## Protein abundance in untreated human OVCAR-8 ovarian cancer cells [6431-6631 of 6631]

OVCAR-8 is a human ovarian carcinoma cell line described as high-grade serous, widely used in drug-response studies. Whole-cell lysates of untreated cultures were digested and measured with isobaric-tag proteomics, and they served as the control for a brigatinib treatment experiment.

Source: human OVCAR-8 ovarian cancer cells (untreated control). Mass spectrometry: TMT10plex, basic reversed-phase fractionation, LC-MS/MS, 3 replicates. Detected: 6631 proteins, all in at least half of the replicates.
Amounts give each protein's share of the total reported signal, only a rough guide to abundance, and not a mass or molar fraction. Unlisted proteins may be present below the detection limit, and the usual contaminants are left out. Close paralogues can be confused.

| Rank | Symbol | Description | Amount (ppm) |
| --- | --- | --- | --- |
| 6431 | NDFIP1 | NEDD4 family-interacting protein 1 | 3 |
| 6432 | PHETA2 | Sesquipedalian-2 | 3 |
| 6433 | FAM8A1 | Protein FAM8A1 | 3 |
| 6434 | ARID3B | AT-rich interactive domain-containing protein 3B | 3 |
| 6435 | CD99 | CD99 antigen | 3 |
| 6436 | TTPAL | Alpha-tocopherol transfer protein-like | 2.9 |
| 6437 | C6orf132 | Uncharacterized protein C6orf132 | 2.9 |
| 6438 | HUS1 | Checkpoint protein HUS1 | 2.9 |
| 6439 | PRELID3B | PRELI domain containing protein 3B | 2.9 |
| 6440 | YAF2 | YY1-associated factor 2 | 2.9 |
| 6441 | NHEJ1 | Non-homologous end-joining factor 1 | 2.9 |
| 6442 | ATG12 | Ubiquitin-like protein ATG12 | 2.9 |
| 6443 | KIF27 | Kinesin-like protein KIF27 | 2.9 |
| 6444 | VMA12 | Vacuolar ATPase assembly protein VMA12 | 2.9 |
| 6445 | KLHL18 | Kelch-like protein 18 | 2.8 |
| 6446 | COMMD3 | COMM domain-containing protein 3 | 2.8 |
| 6447 | HMG20B | SWI/SNF-related matrix-associated actin-dependent regulator of chromatin subfamily E member 1-related | 2.8 |
| 6448 | RNF168 | E3 ubiquitin-protein ligase RNF168 | 2.8 |
| 6449 | IFFO2 | Intermediate filament family orphan 2 | 2.8 |
| 6450 | NEURL4 | Neuralized-like protein 4 | 2.8 |
| 6451 | CEP44 | Centrosomal protein of 44 kDa | 2.8 |
| 6452 | MAP3K4 | Mitogen-activated protein kinase kinase kinase 4 | 2.8 |
| 6453 | TLCD3A | TLC domain-containing protein 3A | 2.8 |
| 6454 | TRAPPC10 | Trafficking protein particle complex subunit 10 | 2.8 |
| 6455 | C1orf174 | UPF0688 protein C1orf174 | 2.8 |
| 6456 | COQ10B/COQ10A | Coenzyme Q-binding protein COQ10 homolog B, mitochondrial | 2.8 |
| 6457 | TNFAIP1 | BTB/POZ domain-containing adapter for CUL3-mediated RhoA degradation protein 2 | 2.8 |
| 6458 | SUFU | Suppressor of fused homolog | 2.8 |
| 6459 | ANKRD44 | Serine/threonine-protein phosphatase 6 regulatory ankyrin repeat subunit B | 2.8 |
| 6460 | TMBIM1 | Protein lifeguard 3 | 2.7 |
| 6461 | PPP1R21 | Protein phosphatase 1 regulatory subunit 21 | 2.7 |
| 6462 | PPP1R13B | Apoptosis-stimulating of p53 protein 1 | 2.7 |
| 6463 | NPAS1 | Neuronal PAS domain-containing protein 1 | 2.7 |
| 6464 | MAZ | Myc-associated zinc finger protein | 2.7 |
| 6465 | ZNF462 | Zinc finger protein 462 | 2.7 |
| 6466 | DKK3 | Dickkopf-related protein 3 | 2.7 |
| 6467 | ZNF90/ZNF766/ZNF333/… | Zinc finger protein 90 | 2.7 |
| 6468 | XYLT1 | Xylosyltransferase 1 | 2.7 |
| 6469 | FSAF1 | 40S small subunit processome assembly factor 1 | 2.7 |
| 6470 | PTGES | Prostaglandin E synthase | 2.7 |
| 6471 | ZNF292 | Zinc finger protein 292 | 2.7 |
| 6472 | DIP2A | Disco-interacting protein 2 homolog A | 2.6 |
| 6473 | TSEN2 | tRNA-splicing endonuclease subunit Sen2 | 2.6 |
| 6474 | ENPP4 | Bis(5'-adenosyl)-triphosphatase ENPP4 | 2.6 |
| 6475 | KANK1 | KN motif and ankyrin repeat domain-containing protein 1 | 2.6 |
| 6476 | PDE6A | Rod cGMP-specific 3',5'-cyclic phosphodiesterase subunit alpha | 2.6 |
| 6477 | ARHGAP12 | Rho GTPase-activating protein 12 | 2.5 |
| 6478 | MNX1 | Motor neuron and pancreas homeobox protein 1 | 2.5 |
| 6479 | RAB15 | Ras-related protein Rab-15 | 2.5 |
| 6480 | CCDC97 | Coiled-coil domain-containing protein 97 | 2.5 |
| 6481 | POMT2 | Protein O-mannosyl-transferase 2 | 2.5 |
| 6482 | PARG | Poly(ADP-ribose) glycohydrolase | 2.5 |
| 6483 | ZNF267 | Zinc finger protein 267 | 2.5 |
| 6484 | STARD9 | StAR-related lipid transfer protein 9 | 2.5 |
| 6485 | CGN | Cingulin | 2.5 |
| 6486 | ACSS2 | Acetyl-coenzyme A synthetase, cytoplasmic | 2.5 |
| 6487 | LDHC | L-lactate dehydrogenase C chain | 2.5 |
| 6488 | RAB42 | Ras-related protein Rab-42 | 2.4 |
| 6489 | ZC2HC1B | Zinc finger C2HC domain-containing protein 1B | 2.4 |
| 6490 | SLC12A7 | Solute carrier family 12 member 7 | 2.4 |
| 6491 | NKAP/NKAPL | NF-kappa-B-activating protein | 2.4 |
| 6492 | WDR45B | WD repeat domain phosphoinositide-interacting protein 3 | 2.4 |
| 6493 | C1orf50 | Uncharacterized protein C1orf50 | 2.4 |
| 6494 | SYNGR1 | Synaptogyrin-1 | 2.4 |
| 6495 | R3HDM1/ARPP21 | R3H domain-containing protein 1 | 2.4 |
| 6496 | FBXO21 | F-box only protein 21 | 2.4 |
| 6497 | PXDC1 | PX domain-containing protein 1 | 2.3 |
| 6498 | PRKCH | Protein kinase C eta type | 2.3 |
| 6499 | ERRFI1 | ERBB receptor feedback inhibitor 1 | 2.3 |
| 6500 | MTFR1L | Mitochondrial fission regulator 1-like | 2.2 |
| 6501 | THSD1 | Thrombospondin type-1 domain-containing protein 1 | 2.2 |
| 6502 | PRR36 | Proline-rich protein 36 | 2.2 |
| 6503 | DGLUCY | D-glutamate cyclase, mitochondrial | 2.2 |
| 6504 | PRXL2B | Prostamide/prostaglandin F synthase | 2.2 |
| 6505 | SENP3 | Sentrin-specific protease 3 | 2.2 |
| 6506 | STK33 | Serine/threonine-protein kinase 33 | 2.2 |
| 6507 | PHRF1 | PHD and RING finger domain-containing protein 1 | 2.2 |
| 6508 | TTC7A | Tetratricopeptide repeat protein 7A | 2.2 |
| 6509 | AKAP11 | A-kinase anchor protein 11 | 2.1 |
| 6510 | PATZ1 | POZ-, AT hook-, and zinc finger-containing protein 1 | 2.1 |
| 6511 | ACADS | Short-chain specific acyl-CoA dehydrogenase, mitochondrial | 2.1 |
| 6512 | SLC25A17 | Peroxisomal membrane protein PMP34 | 2.1 |
| 6513 | FOXJ2/FOXN1/FOXN4/… | Forkhead box protein J2 | 2.1 |
| 6514 | HKDC1 | Hexokinase HKDC1 | 2.1 |
| 6515 | CENPH | Centromere protein H | 2.1 |
| 6516 | CCNL2 | Cyclin-L2 | 2.1 |
| 6517 | RPL22L1 | Ribosomal protein eL22-like | 2.1 |
| 6518 | JMY | Junction-mediating and -regulatory protein | 2.1 |
| 6519 | BORCS5 | BLOC-1-related complex subunit 5 | 2 |
| 6520 | DNM3 | Dynamin-3 | 2 |
| 6521 | MPP1 | 55 kDa erythrocyte membrane protein | 2 |
| 6522 | ARID4A | AT-rich interactive domain-containing protein 4A | 2 |
| 6523 | ZIC2 | Zinc finger protein ZIC 2 | 2 |
| 6524 | HERPUD2 | Homocysteine-responsive endoplasmic reticulum-resident ubiquitin-like domain member 2 protein | 2 |
| 6525 | OSBPL6 | Oxysterol-binding protein-related protein 6 | 1.9 |
| 6526 | COL10A1 | Collagen alpha-1(X) chain | 1.9 |
| 6527 | PRMT6 | Protein arginine N-methyltransferase 6 | 1.9 |
| 6528 | AXIN1 | Axin-1 | 1.9 |
| 6529 | ASAH1 | Acid ceramidase | 1.9 |
| 6530 | EVI5L | EVI5-like protein | 1.9 |
| 6531 | SMARCD3 | SWI/SNF-related matrix-associated actin-dependent regulator of chromatin subfamily D member 3 | 1.9 |
| 6532 | ZNF800 | Zinc finger protein 800 | 1.9 |
| 6533 | NFATC4 | Nuclear factor of activated T-cells, cytoplasmic 4 | 1.9 |
| 6534 | MTIF3 | Translation initiation factor IF-3, mitochondrial | 1.9 |
| 6535 | UNC119 | Protein unc-119 homolog A | 1.9 |
| 6536 | WDFY3 | WD repeat and FYVE domain-containing protein 3 | 1.8 |
| 6537 | CNTNAP3/CNTNAP3B | Contactin-associated protein-like 3 | 1.8 |
| 6538 | PMS1 | PMS1 protein homolog 1 | 1.8 |
| 6539 | FER | Tyrosine-protein kinase Fer | 1.8 |
| 6540 | MTRF1L | Peptide chain release factor 1-like, mitochondrial | 1.8 |
| 6541 | PTPRN2 | Receptor-type tyrosine-protein phosphatase N2 | 1.8 |
| 6542 | SGCB | Beta-sarcoglycan | 1.8 |
| 6543 | BRF2 | Transcription factor IIIB 50 kDa subunit | 1.7 |
| 6544 | MRM2 | rRNA methyltransferase 2, mitochondrial | 1.7 |
| 6545 | GSTCD | Glutathione S-transferase C-terminal domain-containing protein | 1.7 |
| 6546 | CDAN1 | Codanin-1 | 1.6 |
| 6547 | ZZZ3 | ZZ-type zinc finger-containing protein 3 | 1.6 |
| 6548 | SHPRH | E3 ubiquitin-protein ligase SHPRH | 1.6 |
| 6549 | TNRC18 | Trinucleotide repeat-containing gene 18 protein | 1.6 |
| 6550 | DEPDC5 | GATOR1 complex protein DEPDC5 | 1.6 |
| 6551 | NFKBIL1 | NF-kappa-B inhibitor-like protein 1 | 1.6 |
| 6552 | TAF8 | Transcription initiation factor TFIID subunit 8 | 1.6 |
| 6553 | MSL3 | MSL complex subunit 3 | 1.6 |
| 6554 | MAST3 | Microtubule-associated serine/threonine-protein kinase 3 | 1.6 |
| 6555 | TYSND1 | Peroxisomal leader peptide-processing protease | 1.6 |
| 6556 | EBP | 3-beta-hydroxysteroid-Delta(8),Delta(7)-isomerase | 1.6 |
| 6557 | ATXN7L3 | Ataxin-7-like protein 3 | 1.6 |
| 6558 | PATJ | InaD-like protein | 1.6 |
| 6559 | ZNF654 | Zinc finger protein 654 | 1.6 |
| 6560 | GALNT10 | Polypeptide N-acetylgalactosaminyltransferase 10 | 1.6 |
| 6561 | GATA2 | Endothelial transcription factor GATA-2 | 1.5 |
| 6562 | LAMTOR4 | Ragulator complex protein LAMTOR4 | 1.5 |
| 6563 | ZMYM6 | Zinc finger MYM-type protein 6 | 1.5 |
| 6564 | SAP30L | Histone deacetylase complex subunit SAP30L | 1.5 |
| 6565 | GOLGA8T/GOLGA8M/GOLGA8J/… | Golgin subfamily A member 8T | 1.5 |
| 6566 | BRME1 | Break repair meiotic recombinase recruitment factor 1 | 1.5 |
| 6567 | DIP2C | Disco-interacting protein 2 homolog C | 1.5 |
| 6568 | WDR59 | GATOR2 complex protein WDR59 | 1.5 |
| 6569 | SLF2 | SMC5-SMC6 complex localization factor protein 2 | 1.5 |
| 6570 | RAD51C | DNA repair protein RAD51 homolog 3 | 1.4 |
| 6571 | HEXIM2 | Protein HEXIM2 | 1.4 |
| 6572 | TOPORS | E3 ubiquitin-protein ligase Topors | 1.4 |
| 6573 | ATXN7 | Ataxin-7 | 1.4 |
| 6574 | SYNJ2 | Synaptojanin-2 | 1.4 |
| 6575 | R3HDM2 | R3H domain-containing protein 2 | 1.4 |
| 6576 | IFI30 | Gamma-interferon-inducible lysosomal thiol reductase | 1.4 |
| 6577 | MTCL2 | Microtubule cross-linking factor 2 | 1.4 |
| 6578 | ASXL2 | Putative Polycomb group protein ASXL2 | 1.4 |
| 6579 | GPATCH2 | G patch domain-containing protein 2 | 1.3 |
| 6580 | MIEF1 | Mitochondrial dynamics protein MIEF1 | 1.3 |
| 6581 | FKBP14 | Peptidyl-prolyl cis-trans isomerase FKBP14 | 1.3 |
| 6582 | SCAND1 | SCAN domain-containing protein 1 | 1.3 |
| 6583 | SCFD2 | Sec1 family domain-containing protein 2 | 1.3 |
| 6584 | TMED8 | Protein TMED8 | 1.3 |
| 6585 | ACD | Adrenocortical dysplasia protein homolog | 1.3 |
| 6586 | NHLRC3 | NHL repeat-containing protein 3 | 1.3 |
| 6587 | HERPUD1 | Homocysteine-responsive endoplasmic reticulum-resident ubiquitin-like domain member 1 protein | 1.2 |
| 6588 | ICA1 | Islet cell autoantigen 1 | 1.2 |
| 6589 | OGFOD2 | 2-oxoglutarate and iron-dependent oxygenase domain-containing protein 2 | 1.2 |
| 6590 | MAML1 | Mastermind-like protein 1 | 1.2 |
| 6591 | FAM98C | Protein FAM98C | 1.2 |
| 6592 | BLOC1S3 | Biogenesis of lysosome-related organelles complex 1 subunit 3 | 1.1 |
| 6593 | PRICKLE3 | Prickle planar cell polarity protein 3 | 1.1 |
| 6594 | ACAP3 | Arf-GAP with coiled-coil, ANK repeat and PH domain-containing protein 3 | 1.1 |
| 6595 | ELOVL2 | Very long chain fatty acid elongase 2 | 1.1 |
| 6596 | MAPKAPK2 | MAP kinase-activated protein kinase 2 | 1 |
| 6597 | RPUSD1 | RNA pseudouridylate synthase domain-containing protein 1 | 1 |
| 6598 | SHANK3 | SH3 and multiple ankyrin repeat domains protein 3 | 0.98 |
| 6599 | HPS5 | BLOC-2 complex member HPS5 | 0.97 |
| 6600 | STARD3NL | STARD3 N-terminal-like protein | 0.97 |
| 6601 | MAPK7 | Mitogen-activated protein kinase 7 | 0.96 |
| 6602 | DNAJC25 | DnaJ homolog subfamily C member 25 | 0.96 |
| 6603 | ADRB2 | Beta-2 adrenergic receptor | 0.96 |
| 6604 | LRRC58 | Leucine-rich repeat-containing protein 58 | 0.91 |
| 6605 | ATAT1 | Alpha-tubulin N-acetyltransferase 1 | 0.85 |
| 6606 | ZNF574 | Zinc finger protein 574 | 0.84 |
| 6607 | SLITRK5/SLITRK6 | SLIT and NTRK-like protein 5 | 0.78 |
| 6608 | ENC1 | Ectoderm-neural cortex protein 1 | 0.74 |
| 6609 | HNRNPA1L2 | Heterogeneous nuclear ribonucleoprotein A1-like 2 | 0.73 |
| 6610 | ZNF628 | Zinc finger protein 628 | 0.71 |
| 6611 | TLE3 | Transducin-like enhancer protein 3 | 0.69 |
| 6612 | ZFX/ZFY | Zinc finger X-chromosomal protein | 0.68 |
| 6613 | WNK2 | Serine/threonine-protein kinase WNK2 | 0.67 |
| 6614 | GRAMD4 | GRAM domain-containing protein 4 | 0.65 |
| 6615 | ATRX | Transcriptional regulator ATRX | 0.63 |
| 6616 | TINAGL1 | Tubulointerstitial nephritis antigen-like | 0.59 |
| 6617 | TINF2 | TERF1-interacting nuclear factor 2 | 0.59 |
| 6618 | GALNS | N-acetylgalactosamine-6-sulfatase | 0.57 |
| 6619 | DEAF1 | Deformed epidermal autoregulatory factor 1 homolog | 0.51 |
| 6620 | RWDD2B | RWD domain-containing protein 2B | 0.5 |
| 6621 | ATRAID | All-trans retinoic acid-induced differentiation factor | 0.48 |
| 6622 | USP42 | Ubiquitin carboxyl-terminal hydrolase 42 | 0.46 |
| 6623 | RNF185 | E3 ubiquitin-protein ligase RNF185 | 0.45 |
| 6624 | PNMA5/PNMA1/MOAP1 | Paraneoplastic antigen-like protein 5 | 0.43 |
| 6625 | ZNF835 | Zinc finger protein 835 | 0.42 |
| 6626 | VARS2 | Valine--tRNA ligase, mitochondrial | 0.41 |
| 6627 | HSPB6 | Heat shock protein beta-6 | 0.36 |
| 6628 | PEX1 | Peroxisomal ATPase PEX1 | 0.34 |
| 6629 | LMTK2 | Serine/threonine-protein kinase LMTK2 | 0.34 |
| 6630 | DOCK10 | Dedicator of cytokinesis protein 10 | 0.24 |
| 6631 | CEP72 | Centrosomal protein of 72 kDa | 0.19 |